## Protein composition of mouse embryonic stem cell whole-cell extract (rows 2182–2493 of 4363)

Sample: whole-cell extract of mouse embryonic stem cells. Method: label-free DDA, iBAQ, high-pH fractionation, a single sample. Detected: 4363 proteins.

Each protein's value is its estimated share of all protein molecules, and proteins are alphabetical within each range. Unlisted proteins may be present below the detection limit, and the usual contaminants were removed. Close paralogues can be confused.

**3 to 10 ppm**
symbol,protein_name
1110065P20Rik,Uncharacterized protein C1orf122 homolog
Aar2,Protein AAR2 homolog
Abi2,Abl interactor 2
Acadm,"Medium-chain specific acyl-CoA dehydrogenase, mitochondrial"
Acd,Adrenocortical dysplasia protein
Acot1/Acot2,Acyl-coenzyme A thioesterase 1
Acot9,"Acyl-coenzyme A thioesterase 9, mitochondrial"
Ahdc1,Transcription factor Gibbin
Akap8,A-kinase anchor protein 8
Alad,Delta-aminolevulinic acid dehydratase
Aldh16a1,Aldehyde dehydrogenase family 16 member A1
Alkbh7,"Alpha-ketoglutarate-dependent dioxygenase alkB homolog 7, mitochondrial"
Amdhd2,N-acetylglucosamine-6-phosphate deacetylase
Anxa1,Annexin A1
Apool,MICOS complex subunit Mic27
Arfrp1,ADP-ribosylation factor-related protein 1
Arglu1,Arginine and glutamate-rich protein 1
Arhgef2,Rho guanine nucleotide exchange factor 2
Arid1a,AT-rich interactive domain-containing protein 1A
Armc8,Armadillo repeat-containing protein 8
Arpc5l,Actin-related protein 2/3 complex subunit 5-like protein
Ascc1,Activating signal cointegrator 1 complex subunit 1
Asrgl1,Isoaspartyl peptidase/L-asparaginase
Atxn2,Ataxin-2
Atxn7l3b,Ataxin-7-like protein 3B
Bag4,BAG family molecular chaperone regulator 4
Bag6,Large proline-rich protein BAG6
Baz2b,Bromodomain adjacent to zinc finger domain protein 2B
Bin2,Bridging integrator 2
Bloc1s2,Biogenesis of lysosome-related organelles complex 1 subunit 2
Borcs7,BLOC-1-related complex subunit 7
Brd2,Bromodomain-containing protein 2
Bub1b,Mitotic checkpoint serine/threonine-protein kinase BUB1 beta
Bzw2,eIF5-mimic protein 1
Camsap3,Calmodulin-regulated spectrin-associated protein 3
Castor1/Castor2,Cytosolic arginine sensor for mTORC1 subunit 1
Ccdc43,Coiled-coil domain-containing protein 43
Ccna2,Cyclin-A2
Ccnh,Cyclin-H
Ccs,Copper chaperone for superoxide dismutase
Cd2bp2,CD2 antigen cytoplasmic tail-binding protein 2
Cdh1,Cadherin-1
Cdk4,Cyclin-dependent kinase 4
Cdk5,Cyclin-dependent kinase 5
Cdkn2aip,CDKN2A-interacting protein
Cebpz,CCAAT/enhancer-binding protein zeta
Cenps,Centromere protein S
Chmp2b,Charged multivesicular body protein 2b
Ciao1,Probable cytosolic iron-sulfur protein assembly protein CIAO1
Ckap2,Cytoskeleton-associated protein 2
Ckap5,Cytoskeleton-associated protein 5
Cmas,N-acylneuraminate cytidylyltransferase
Cnot1,CCR4-NOT transcription complex subunit 1
Cnp,"2',3'-cyclic-nucleotide 3'-phosphodiesterase"
Cnpy3,Protein canopy homolog 3
Cog4,Conserved oligomeric Golgi complex subunit 4
Coil,Coilin
Cript,Cysteine-rich PDZ-binding protein
Csnk1d,Casein kinase I isoform delta
Ctc1,CST complex subunit CTC1
Ctnnbl1,Beta-catenin-like protein 1
Cwc15,Spliceosome-associated protein CWC15 homolog
Cyfip1,Cytoplasmic FMR1-interacting protein 1
Dars1,"Aspartate--tRNA ligase, cytoplasmic"
Dbr1,Lariat debranching enzyme
Ddx24,ATP-dependent RNA helicase DDX24
Ddx28,Probable ATP-dependent RNA helicase DDX28
Dhps,Deoxyhypusine synthase
Dhrs13,Dehydrogenase/reductase SDR family member 13
Dhrs7b,Dehydrogenase/reductase SDR family member 7B
Dnajb12,DnaJ homolog subfamily B member 12
Dnajc2,DnaJ homolog subfamily C member 2
Dnajc21,DnaJ homolog subfamily C member 21
Dnmt1,DNA (cytosine-5)-methyltransferase 1
Dph2,2-(3-amino-3-carboxypropyl)histidine synthase subunit 2
Dus1l,tRNA-dihydrouridine(16/17) synthase [NAD(P)(+)]-like
Dusp12,Dual specificity protein phosphatase 12
Dusp3,Dual specificity protein phosphatase 3
Eci2,Enoyl-CoA delta isomerase 2
Eif2b4,Translation initiation factor eIF2B subunit delta
Eif3f,Eukaryotic translation initiation factor 3 subunit F
Eif3j1,Eukaryotic translation initiation factor 3 subunit J-A
Eif4e2,Eukaryotic translation initiation factor 4E type 2
Ell,RNA polymerase II elongation factor ELL
Emc2,ER membrane protein complex subunit 2
Emc4,ER membrane protein complex subunit 4
Engase,Cytosolic endo-beta-N-acetylglucosaminidase
Ergic3,Endoplasmic reticulum-Golgi intermediate compartment protein 3
Erlin2,Erlin-2
Exoc4,Exocyst complex component 4
Exosc10,Exosome complex component 10
Ezh2,Histone-lysine N-methyltransferase EZH2
Fam177a1,Protein FAM177A1
Fam222b,Protein FAM222B
Fam76b,Protein FAM76B
Fam98b,Protein FAM98B
Fdx1,"Adrenodoxin, mitochondrial"
Fermt2,Fermitin family homolog 2
Fmr1nb,Fmr1 neighbor protein
Fn3krp,Ketosamine-3-kinase
Fntb,Protein farnesyltransferase subunit beta
Foxk1,Forkhead box protein K1
Gbe1,"1,4-alpha-glucan-branching enzyme"
Gcn1,Stalled ribosome sensor GCN1
Gdf3,Growth/differentiation factor 3
Gigyf1,GRB10-interacting GYF protein 1
Gk,Glycerol kinase
Gkap1,G kinase-anchoring protein 1
Glod4,Glyoxalase domain-containing protein 4
Gpatch4,G patch domain-containing protein 4
Gpd2,"Glycerol-3-phosphate dehydrogenase, mitochondrial"
Gpn3,GPN-loop GTPase 3
Grk2,Beta-adrenergic receptor kinase 1
Grk6,G protein-coupled receptor kinase 6
Grpel2,"GrpE protein homolog 2, mitochondrial"
Grwd1,Glutamate-rich WD repeat-containing protein 1
Gtsf1l,Gametocyte-specific factor 1-like
Hadha,"Trifunctional enzyme subunit alpha, mitochondrial"
Hars1,"Histidine--tRNA ligase, cytoplasmic"
Haus3,HAUS augmin-like complex subunit 3
Hmmr,Hyaluronan mediated motility receptor
Hpcal1/Hpca,Hippocalcin-like protein 1
Hsf1,Heat shock factor protein 1
Ide,Insulin-degrading enzyme
Ints5,Integrator complex subunit 5
Ints7,Integrator complex subunit 7
Irf2bp2,Interferon regulatory factor 2-binding protein 2
Jarid2,Protein Jumonji
Kansl2,KAT8 regulatory NSL complex subunit 2
Katna1,Katanin p60 ATPase-containing subunit A1
Kdm4a,Lysine-specific demethylase 4A
Kif23,Kinesin-like protein KIF23
Kif4,Chromosome-associated kinesin KIF4
Kifbp,KIF-binding protein
Klc2,Kinesin light chain 2
Klf2,Krueppel-like factor 2
Kri1,Protein KRI1 homolog
Lamtor1,Ragulator complex protein LAMTOR1
Leng8,Leukocyte receptor cluster member 8 homolog
Lrrc40,Leucine-rich repeat-containing protein 40
LRWD1,Leucine-rich repeat and WD repeat-containing protein 1
Lsm11,U7 snRNA-associated Sm-like protein LSm11
Lsm14a,Protein LSM14 homolog A
Map2k3,Dual specificity mitogen-activated protein kinase kinase 3
Mapk3,Mitogen-activated protein kinase 3
Marchf5,E3 ubiquitin-protein ligase MARCHF5
Mdc1,Mediator of DNA damage checkpoint protein 1
Med25,Mediator of RNA polymerase II transcription subunit 25
Med8,Mediator of RNA polymerase II transcription subunit 8
Melk,Maternal embryonic leucine zipper kinase
Memo1,Protein MEMO1
Mitd1,MIT domain-containing protein 1
Mnd1,Meiotic nuclear division protein 1 homolog
Mpi,Mannose-6-phosphate isomerase
Mpst,3-mercaptopyruvate sulfurtransferase
Mrpl10,Large ribosomal subunit protein uL10m
Mrpl49,Large ribosomal subunit protein mL49
Mrps31,Small ribosomal subunit protein mS31
Mrps6,Small ribosomal subunit protein bS6m
Mthfd1l,"Monofunctional C1-tetrahydrofolate synthase, mitochondrial"
Mthfd2,"Bifunctional methylenetetrahydrofolate dehydrogenase/cyclohydrolase, mitochondrial"
Mzt1,Mitotic-spindle organizing protein 1
Naa30,N-alpha-acetyltransferase 30
Naa35,"N-alpha-acetyltransferase 35, NatC auxiliary subunit"
Naa38,"N-alpha-acetyltransferase 38, NatC auxiliary subunit"
Nanog,Homeobox protein NANOG
Ncapd2,Condensin complex subunit 1
Ndrg2,Protein NDRG2
Ndufaf2,NADH dehydrogenase [ubiquinone] 1 alpha subcomplex assembly factor 2
Nenf,Neudesin
Net1,Neuroepithelial cell-transforming gene 1 protein
Nln,"Neurolysin, mitochondrial"
Nol10,Nucleolar protein 10
Nsmce1,Non-structural maintenance of chromosomes element 1 homolog
Nudt9,"ADP-ribose pyrophosphatase, mitochondrial"
Numa1,Nuclear mitotic apparatus protein 1
Nup133,Nuclear pore complex protein Nup133
Nup214,Nuclear pore complex protein Nup214
Nup37,Nucleoporin Nup37
Nvl,Nuclear valosin-containing protein-like
Ogdh,2-oxoglutarate dehydrogenase complex component E1
Ogdhl,"2-oxoglutarate dehydrogenase-like, mitochondrial"
Ola1,Obg-like ATPase 1
Pafah1b1,Platelet-activating factor acetylhydrolase IB subunit beta
Palm,Paralemmin-1
Pbk,Lymphokine-activated killer T-cell-originated protein kinase
Pcyt1b,Choline-phosphate cytidylyltransferase B
Pcyt2,Ethanolamine-phosphate cytidylyltransferase
Pdpk1,3-phosphoinositide-dependent protein kinase 1
Pdss2,All trans-polyprenyl-diphosphate synthase PDSS2
Pex13,Peroxisomal membrane protein PEX13
Pgam5,"Serine/threonine-protein phosphatase PGAM5, mitochondrial"
Phactr4,Phosphatase and actin regulator 4
Phax,Phosphorylated adapter RNA export protein
Phf6,PHD finger protein 6
Pinx1,PIN2/TERF1-interacting telomerase inhibitor 1
Pmvk,Phosphomevalonate kinase
Polr1f,DNA-directed RNA polymerase I subunit RPA43
Polr2b,DNA-directed RNA polymerase II subunit RPB2
Ppan,Suppressor of SWI4 1 homolog
Ppif,"Peptidyl-prolyl cis-trans isomerase F, mitochondrial"
Ppp1cb,Serine/threonine-protein phosphatase PP1-beta catalytic subunit
Ppp2r1b,Serine/threonine-protein phosphatase 2A 65 kDa regulatory subunit A beta isoform
Ppp2r2d,Serine/threonine-protein phosphatase 2A 55 kDa regulatory subunit B delta isoform
Ppp2r5a,Serine/threonine-protein phosphatase 2A 56 kDa regulatory subunit alpha isoform
Prmt3,Protein arginine N-methyltransferase 3
Prpf18,Pre-mRNA-splicing factor 18
Prpf40a,Pre-mRNA-processing factor 40 homolog A
Psap,Prosaposin
Psmb10,Proteasome subunit beta type-10
Ptpn12,Tyrosine-protein phosphatase non-receptor type 12
Q5XFZ0,UPF0711 protein C18orf21 homolog
Q6PIU9,Uncharacterized protein FLJ45252 homolog
Q91V76,Ester hydrolase C11orf54 homolog
Q91WD4,UPF0415 protein C7orf25 homolog
Q922M7,Ashwin
Q9D7E4,UPF0449 protein C19orf25 homolog
Rab21,Ras-related protein Rab-21
Rab6a,Ras-related protein Rab-6A
Rad51ap1,RAD51-associated protein 1
Rbm10,RNA-binding protein 10
Rbm19,Probable RNA-binding protein 19
Reep4,Receptor expression-enhancing protein 4
Renbp,N-acylglucosamine 2-epimerase
Rfx1,MHC class II regulatory factor RFX1
Rpp21,Ribonuclease P protein subunit p21
Rrm2,Ribonucleoside-diphosphate reductase subunit M2
Rrp7a,Ribosomal RNA-processing protein 7 homolog A
RtcA,RNA 3'-terminal phosphate cyclase
Rtf2,Replication termination factor 2
Rwdd1,RWD domain-containing protein 1
Samhd1,Deoxynucleoside triphosphate triphosphohydrolase SAMHD1
Sar1a,Small COPII coat GTPase SAR1A
Scamp1,Secretory carrier-associated membrane protein 1
Scfd2,Sec1 family domain-containing protein 2
Sco1,"Protein SCO1 homolog, mitochondrial"
Sec23b,Protein transport protein Sec23B
Sec62,Translocation protein SEC62
Septin1,Septin-1
Sike1,Suppressor of IKBKE 1
Sms,Spermine synthase
Smug1,Single-strand selective monofunctional uracil DNA glycosylase
Smyd3,Histone-lysine N-methyltransferase SMYD3
Snap47,Synaptosomal-associated protein 47
Snupn,Snurportin-1
Sord,Sorbitol dehydrogenase
Sox2,Transcription factor SOX-2
Spryd7,SPRY domain-containing protein 7
Srpra,Signal recognition particle receptor subunit alpha
Stk38,Serine/threonine-protein kinase 38
Strip1,Striatin-interacting protein 1
Strn4,Striatin-4
Stx7,Syntaxin-7
Stxbp2,Syntaxin-binding protein 2
Syf2,Pre-mRNA-splicing factor SYF2
Taco1,Translational activator of cytochrome c oxidase 1
Taf7,Transcription initiation factor TFIID subunit 7
Tbc1d17,TBC1 domain family member 17
Tbrg4,FAST kinase domain-containing protein 4
Tex10,Testis-expressed protein 10
Tfam,"Transcription factor A, mitochondrial"
Tipin,TIMELESS-interacting protein
Tmbim6,Bax inhibitor 1
Tmed1,Transmembrane emp24 domain-containing protein 1
Tmed10,Transmembrane emp24 domain-containing protein 10
Tmem11,"Transmembrane protein 11, mitochondrial"
Tmem30a,Cell cycle control protein 50A
Tmx1,Thioredoxin-related transmembrane protein 1
Tns3,Tensin-3
Tom1l1,TOM1-like protein 1
Tox4,TOX high mobility group box family member 4
Tra2a,Transformer-2 protein homolog alpha
Traf2,TNF receptor-associated factor 2
Trafd1,TRAF-type zinc finger domain-containing protein 1
Trim24,Transcription intermediary factor 1-alpha
Tsc22d1,TSC22 domain family protein 1
Tsen34,tRNA-splicing endonuclease subunit Sen34
Tsen54,tRNA-splicing endonuclease subunit Sen54
Ttf2,Transcription termination factor 2
Tyms,Thymidylate synthase
Uap1l1,UDP-N-acetylhexosamine pyrophosphorylase-like protein 1
Uba6,Ubiquitin-like modifier-activating enzyme 6
Ubac1,Ubiquitin-associated domain-containing protein 1
Ube2z,Ubiquitin-conjugating enzyme E2 Z
Ublcp1,Ubiquitin-like domain-containing CTD phosphatase 1
Uhrf1,E3 ubiquitin-protein ligase UHRF1
Unc119b,Protein unc-119 homolog B
Ung,Uracil-DNA glycosylase
Unk,RING finger protein unkempt homolog
Usf1,Upstream stimulatory factor 1
Usp48,Ubiquitin carboxyl-terminal hydrolase 48
Usp7,Ubiquitin carboxyl-terminal hydrolase 7
Utp4,U3 small nucleolar RNA-associated protein 4 homolog
Vamp8,Vesicle-associated membrane protein 8
Vps26a,Vacuolar protein sorting-associated protein 26A
Vps33b,Vacuolar protein sorting-associated protein 33B
Vps36,Vacuolar protein-sorting-associated protein 36
Vti1b,Vesicle transport through interaction with t-SNAREs homolog 1B
Wdr46,WD repeat-containing protein 46
Wdr76,WD repeat-containing protein 76
Wdtc1,WD and tetratricopeptide repeats protein 1
Wrnip1,ATPase WRNIP1
Yif1a,Protein YIF1A
Zfp36l1,mRNA decay activator protein ZFP36L1
Zfp36l2,mRNA decay activator protein ZFP36L2
Zmym1,"Zinc finger, MYM domain containing 1"
Znf219,Zinc finger protein 219
Znf280c,Zinc finger protein 280C
Znf330,Zinc finger protein 330
Znf428,Zinc finger protein 428
Znf568,Zinc finger protein 568
Znf830,Zinc finger protein 830